== Homo sapiens RABGEF1 – Rab5 GDP/GTP exchange factor [Q9UJ41] (entries 1 to 226 of 452) ==

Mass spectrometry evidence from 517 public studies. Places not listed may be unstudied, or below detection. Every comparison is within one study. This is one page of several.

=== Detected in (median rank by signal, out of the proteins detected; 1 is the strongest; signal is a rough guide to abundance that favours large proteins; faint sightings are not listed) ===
  iPSC-derived midbrain progenitor cells — #340 of 6700 (1 study)
  OVCAR-8 cells — #1200 of 6300 (2 studies, 260 to 2100)
  foreskin fibroblasts — #1300 of 7200 (1 study)
  LM2 cells — #1400 of 7400 (1 study)
  interventricular septum — #1400 of 5400 (1 study)
  transplanted colon organoids — #1300 of 4700 (1 study)
  HFFF2 cells — #1600 of 6700 (1 study)
  1321N1 cells — #2300 of 11000 (1 study)
  HFFF2 cells (Homo sapiens with Human betaherpesvirus 5) — #1800 of 6800 (1 study)
  OCI-Ly1 cells — #2100 of 7900 (1 study)
  MEL202 R625G-DEG cells — #2100 of 7900 (1 study)
  BT-549 cells — #2000 of 7000 (3 studies, 1800 to 2300)
  KM12C cells — #2000 of 6800 (1 study)
  iPSC-derived microglia — #2000 of 6700 (2 studies, 1900 to 2100)
  NALM-6 cells — #2200 of 8100 (1 study)
  KM12SM cells — #2100 of 6700 (1 study)
  BT-20 cells — #2300 of 8100 (1 study)
  SW480 cells — #2300 of 7900 (5 studies, 860 to 4800)
  T47D cells — #2000 of 5600 (5 studies, 1100 to 3100)
  kidney tubular epithelial cells — #2600 of 9200 (1 study)
  synovial membrane — #2300 of 7000 (1 study)
  MCF7 and T47D cells — #2300 of 7400 (1 study)
  brain — #2000 of 5500 (2 studies, 1700 to 2400)
  iPSC-derived retinal pigment epithelium — #2400 of 7600 (1 study)
  retinal pigment epithelium — #2300 of 7100 (1 study)
  iPSC-derived neuronal cells — #2400 of 7600 (1 study)
  colon goblet cells — #2300 of 6800 (1 study)
  RC-K8 cells — #2500 of 7800 (1 study)
  hippocampus — #1900 of 4700 (2 studies, 1400 to 2500)
  hTERT RPE-1 cells — #2400 of 7100 (3 studies, 2300 to 2600)
  HFFF-TERT fibroblasts — #2400 of 6900 (2 studies, 2000 to 2700)
  HFFF-TERT fibroblasts (Homo sapiens with Vaccinia virus) — #2400 of 6900 (2 studies, 2100 to 2800)
  embryoid bodies — #2500 of 7200 (1 study)
  osteoblasts — #2400 of 7100 (1 study)
  HFFF-TERT fibroblasts (Homo sapiens with Human betaherpesvirus 5) — #2400 of 7000 (2 studies, 1800 to 3100)
  SK-MEL-28 cells — #3100 of 11000 (1 study)
  iPSC-derived neural cells — #2700 of 8300 (1 study)
  T-ALL cells — #2600 of 7500 (1 study)
  prefrontal cortex — #2800 of 8500 (1 study)
  lentoid bodies — #2800 of 8700 (1 study)
  Ramos cells — #2500 of 6700 (2 studies, 1700 to 3200)
  telencephalic organoids — #2400 of 5900 (1 study)
  glioma stem cells — #2800 of 8500 (2 studies, 1600 to 4100)
  SNU-387 cells — #2500 of 6300 (2 studies, 1600 to 3400)
  peripheral blood mononuclear cells — #2400 of 6100 (4 studies, 1800 to 3200)
  platelets — #1800 of 3300 (2 studies, 1600 to 2000)
  prostate cancer cells — #3100 of 9600 (1 study)
  bone marrow stromal stem cells — #1900 of 3700 (1 study)
  ARPE-19 cells — #2800 of 8300 (1 study)
  white matter — #2300 of 5200 (2 studies, 2200 to 2400)
  peripheral blood leukemia cells — #2400 of 5600 (1 study)
  TEX cells — #2600 of 6800 (1 study)
  SNU-C5 cells (Homo sapiens with Escherichia coli) — #3100 of 9100 (1 study)
  cartilage chondrocytes — #1800 of 3100 (1 study)
  mesenchymal stem cells — #2700 of 6900 (2 studies, 2400 to 2900)
  fibroblasts (Homo sapiens with Murine respirovirus) — #2800 of 7300 (1 study)
  RKO cells — #2700 of 7000 (5 studies, 1400 to 3500)
  mammary epithelial and breast cancer cell lines — #2100 of 4300 (1 study)
  H1299 cells — #2800 of 7500 (2 studies, 2600 to 3100)
  A-498 cells — #2800 of 7400 (1 study)
  143B cells — #2200 of 4500 (1 study)
  skin — #2100 of 4000 (2 studies, 1600 to 2600)
  colon organoids — #2800 of 7500 (1 study)
  cerebral cortex — #2500 of 5500 (4 studies, 2200 to 3400)
  fibroblasts — #2800 of 7000 (4 studies, 2600 to 3800)
  mesangial cells — #2700 of 6800 (1 study)
  brain organoids (Homo sapiens with Oropouche virus) — #2400 of 5200 (1 study)
  iPSC-derived cortical neurons — #2500 of 5500 (2 studies, 1200 to 3700)
  monocyte-derived mature dendritic cells (Homo sapiens with Human alphaherpesvirus 2) — #2100 of 3900 (1 study)
  CA1 region of hippocampus — #2400 of 5300 (1 study)
  dermal fibroblasts — #2600 of 5800 (7 studies, 1100 to 4200)
  iPSC-derived neurons — #3000 of 8100 (3 studies, 2600 to 5500)
  temporal cortex — #2300 of 4800 (2 studies, 2300 to 2400)
  SNU-C5 cells — #3000 of 8000 (1 study)
  colorectal cancer organoids — #2700 of 6400 (1 study)
  embryonic stem cells — #3300 of 9300 (2 studies, 2800 to 3700)
  endothelial colony forming cells — #3100 of 8300 (1 study)
  SaOS-2 cells — #2500 of 5400 (2 studies)
  Ishikawa cells — #2800 of 6800 (1 study)
  urothelial cells — #3000 of 7500 (1 study)
  EBC-1 cells — #2900 of 7100 (1 study)
  KBM-7 cells — #3000 of 7500 (1 study)
  midbrain organoids — #2700 of 6300 (1 study)
  Hep3B2.1-7 cells — #2800 of 6600 (1 study)
  iPSC-derived astrocytes — #2900 of 6900 (2 studies, 2800 to 3000)
  BJ-5ta cells — #2800 of 6400 (1 study)
  pleura — #2600 of 5500 (1 study)
  JJN-3 cells — #3200 of 8400 (1 study)
  HCCLM3 cells — #2700 of 5800 (1 study)
  TIG-3 cells — #2900 of 6700 (1 study)
  skin fibroblasts — #2500 of 5100 (4 studies, 2100 to 3300)
  MelJuSo cells — #2900 of 6700 (1 study)
  AC16 cells — #2800 of 6500 (2 studies, 2500 to 3200)
  induced neurons — #3100 of 7600 (3 studies, 2400 to 3500)
  urothelial cells (Homo sapiens with BK polyomavirus) — #3100 of 7500 (1 study)
  iPSC-derived dopaminergic neurons — #3300 of 8800 (1 study)
  neutrophils — #2200 of 3800 (2 studies, 1400 to 3000)
  COR-L24 cells — #3300 of 8500 (1 study)
  limbal epithelial stem cells — #2300 of 4100 (1 study)
  LS180 cells — #3700 of 11000 (1 study)
  GSC456 glioblastoma stem cells — #3000 of 7000 (1 study)
  2-cell embryo — #2800 of 6100 (1 study)
  U1 cells (Homo sapiens with Human immunodeficiency virus 1) — #2900 of 6400 (1 study)
  chronic lymphocytic leukemia cells — #2300 of 4000 (2 studies, 2100 to 2500)
  aortic smooth muscle cells — #2600 of 5300 (1 study)
  Hs 578T cells — #2700 of 5500 (1 study)
  MM.1S cells — #3000 of 6800 (5 studies, 2500 to 4400)
  HT-1080 cells — #3400 of 8500 (2 studies, 3200 to 3500)
  bone marrow mesenchymal stem cells — #3100 of 7100 (1 study)
  MIA PaCa-2 cells — #2900 of 6100 (7 studies, 790 to 4700)
  AML cells — #2900 of 6200 (2 studies, 2500 to 3300)
  osteosarcoma cells — #3100 of 7100 (1 study)
  dental pulp stem cells — #2400 of 4400 (1 study)
  GAMG cells — #3100 of 7000 (2 studies, 2900 to 3300)
  U-87 MG cells — #3300 of 7900 (2 studies, 3200 to 3400)
  cancer-associated fibroblasts — #3100 of 6700 (2 studies, 2200 to 3900)
  K029A cells — #3000 of 6600 (1 study)
  valve interstitial cells — #3200 of 7600 (1 study)
  dermal microvascular endothelial cells — #3100 of 6700 (2 studies, 2700 to 3400)
  placenta barrier model — #3100 of 7000 (1 study)
  MDA-MB-231 cells — #2900 of 6200 (15 studies, middle half 2800 to 3500)
  MD55A3 cells — #3300 of 7700 (1 study)
  SNU-423 cells — #3000 of 6600 (1 study)
  luminal progenitor cells — #2900 of 5800 (1 study)
  microglia — #3200 of 7200 (1 study)
  iPSC-derived cardioids — #2600 of 4600 (1 study)
  SUM159PT cells — #3000 of 6400 (1 study)
  U-937 cells — #3000 of 6400 (3 studies, 2600 to 3900)
  BE(2)-C cells — #3300 of 7400 (1 study)
  mobilized peripheral blood CD34+ cells — #3500 of 8300 (1 study)
  cervical squamous cell carcinoma cells — #3000 of 6300 (1 study)
  cortical organoids — #2700 of 4900 (3 studies, 2600 to 2900)
  DAOY cells — #2900 of 5900 (2 studies, 2700 to 3200)
  hippocampal graft (Homo sapiens with Mus musculus) — #3300 of 7600 (1 study)
  synovial fibroblasts — #3000 of 6000 (1 study)
  monocyte-derived macrophages — #2900 of 5800 (3 studies, 2800 to 3000)
  SEM cells — #3500 of 8100 (1 study)
  middle temporal gyrus — #2200 of 3200 (1 study)
  cardiac fibroblasts — #2400 of 3900 (1 study)
  A549-ACE2 cells (Homo sapiens with Severe acute respiratory syndrome coronavirus 2) — #3100 of 6300 (1 study)
  cholangiocytes — #3400 of 7500 (1 study)
  glioblastoma cells — #3600 of 8700 (2 studies, 3200 to 4100)
  mature monocyte-derived dendritic cells (Homo sapiens with human herpesvirus 2) — #2400 of 3800 (1 study)
  pancreatic tumor — #3600 of 8200 (2 studies, 3000 to 4100)
  renal proximal tubular epithelial cells (Homo sapiens with BK polyomavirus) — #3400 of 7500 (1 study)
  Flp-In 293 cells — #3400 of 7700 (1 study)
  A549-ACE2 cells — #3100 of 6300 (1 study)
  leukemic stem/progenitor cells — #3500 of 7800 (1 study)
  blood neutrophils — #2800 of 5000 (1 study)
  WM239A cells — #3400 of 7200 (1 study)
  lymphoma cell lines — #3800 of 9100 (1 study)
  fibroblasts (Homo sapiens with human cytomegalovirus) — #3200 of 6600 (1 study)
  meibomian gland carcinoma cells — #2400 of 3800 (1 study)
  LP-1 cells — #3600 of 8100 (1 study)
  cultured breast cell line — #3300 of 6900 (1 study)
  sperm — #3300 of 6800 (2 studies, 1900 to 4700)
  renal proximal tubular epithelial cells — #3500 of 7500 (1 study)
  HCC1937 cells — #2600 of 4100 (1 study)
  metastatic pancreatic ductal adenocarcinoma tumor — #3400 of 7000 (1 study)
  NCI-H929 cells — #3700 of 8500 (1 study)
  IMR-90 cells — #3500 of 7500 (1 study)
  blood — #2400 of 3400 (1 study)
  22Rv1 cells — #3200 of 6300 (4 studies, 2000 to 4700)
  HUVEC — #3500 of 7500 (4 studies, 2900 to 5100)
  OECM-1 cells — #3400 of 6700 (1 study)
  entorhinal cortex — #2900 of 4800 (1 study)
  mature monocyte-derived dendritic cells (Homo sapiens with human herpesvirus 1) — #2500 of 3800 (1 study)
  monocyte-derived mature dendritic cells (Homo sapiens with Human alphaherpesvirus 1) — #2600 of 3900 (1 study)
  NCI-H660 cells — #4000 of 9500 (1 study)
  GP2d cells — #3400 of 6700 (1 study)
  Merkel cell carcinoma xenograft tumor (Homo sapiens with Mus musculus) — #4300 of 11000 (1 study)
  bone marrow mesenchymal stromal cells — #2900 of 4800 (2 studies, 2500 to 3300)
  iPSC-derived midbrain dopaminergic neurons — #3400 of 6800 (2 studies, 3300 to 3500)
  BT-474 cells — #3200 of 5800 (4 studies, 1600 to 3700)
  medulloblastoma tumor — #3800 of 8300 (1 study)
  HEK293 Flp-In cells — #3800 of 8400 (1 study)
  SH-SY5Y cells — #3600 of 7500 (11 studies, middle half 2800 to 4000)
  HEL cells — #3100 of 5500 (1 study)
  NCI-H1568 cells — #3600 of 7200 (1 study)
  substantia nigra — #3000 of 5000 (2 studies, 2500 to 3500)
  SK-BR-3 cells — #3200 of 5700 (2 studies)
  kidney tubulointerstitium — #3500 of 6800 (1 study)
  MCF-7 cells — #3500 of 6900 (15 studies, middle half 2800 to 3800)
  SW620 cells — #3500 of 6800 (3 studies, 2000 to 3800)
  medulloblastoma — #3700 of 7700 (2 studies)
  monocyte-derived mature dendritic cells — #2600 of 3900 (1 study)
  perirhinal cortex — #3000 of 4900 (1 study)
  RS4;11 cells — #3200 of 5800 (1 study)
  T cells — #3000 of 5100 (1 study)
  fibroblasts (Homo sapiens with Human betaherpesvirus 5) — #3500 of 6900 (1 study)
  LX-2 cells — #3600 of 7300 (2 studies, 3200 to 4100)
  vertebra — #3200 of 5700 (1 study)
  coronary artery smooth muscle cells — #2600 of 3800 (1 study)
  cardiac organoids — #3100 of 5200 (2 studies, 2600 to 3700)
  giant cell tumor of bone cells — #3600 of 7000 (1 study)
  cerebral organoids — #3600 of 6800 (5 studies, 1600 to 4200)
  skin organoid epidermis — #3600 of 7100 (1 study)
  A375 cells — #3700 of 7400 (6 studies, 3000 to 4000)
  HaCaT cells — #3900 of 8400 (3 studies, 3700 to 4500)
  1BR3-hTERT cells — #3700 of 7400 (1 study)
  umbilical vein endothelial cells — #3500 of 6500 (1 study)
  CD4+CCR6+ T cells — #3100 of 5000 (1 study)
  A549-hACE2 cells — #3600 of 6700 (1 study)
  A549-hACE2 cells (Homo sapiens with Severe acute respiratory syndrome coronavirus 2) — #3600 of 6700 (1 study)
  EGI-1 cells — #3300 of 5800 (1 study)
  dentate gyrus — #3000 of 4900 (1 study)
  AC16 cells (Homo sapiens with Severe acute respiratory syndrome coronavirus 2) — #2900 of 4400 (1 study)
  HLE-B3 cells — #3000 of 4600 (1 study)
  NB1 cells — #4000 of 8300 (2 studies, 3800 to 4200)
  H441 cells — #3900 of 7700 (2 studies, 3500 to 4200)
  differentiated neural progenitor cells — #3400 of 5900 (1 study)
  breast — #3800 of 7300 (1 study)
  HUVEC-CS cells — #3400 of 5900 (1 study)
  articular chondrocytes — #3800 of 7200 (1 study)
  iPSC-derived cardiomyocytes — #3500 of 6400 (4 studies, 710 to 6400)
  A549 cells (Homo sapiens with Severe acute respiratory syndrome coronavirus 2) — #3400 of 6000 (2 studies, 2800 to 4100)
  nasal epithelium ALI culture (Homo sapiens with Severe acute respiratory syndrome coronavirus 2) — #2900 of 4300 (1 study)
  AsPC-1 cells — #3600 of 6700 (1 study)
  pluripotent stem cell-derived neurons — #2800 of 4100 (1 study)
  breast tumor — #3400 of 5800 (2 studies, 2800 to 3900)
  HFFF-TERT fibroblasts (Homo sapiens with human cytomegalovirus) — #3400 of 5800 (1 study)
  cancer cell lines — #3700 of 6900 (2 studies, 3100 to 4300)
  NCI-H1975 cells — #4000 of 7900 (1 study)
  OPM-2 cells — #4000 of 8100 (1 study)
  THP-1 macrophages — #3400 of 5900 (2 studies, 2900 to 4000)
  head and neck squamous cell carcinoma tumor — #4300 of 9200 (1 study)